**Glycine max Stress-response A/B barrel domain-containing protein (LOC100306003) [C6SXJ3]**

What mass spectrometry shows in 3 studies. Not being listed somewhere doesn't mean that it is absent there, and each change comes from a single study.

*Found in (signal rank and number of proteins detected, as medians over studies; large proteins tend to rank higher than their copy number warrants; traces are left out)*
- root [no. 1400 of 5500 (1 study)]
- alternative protein food [no. 1600 of 4300 (1 study)]
- leaf [no. 3000 of 7200 (1 study)]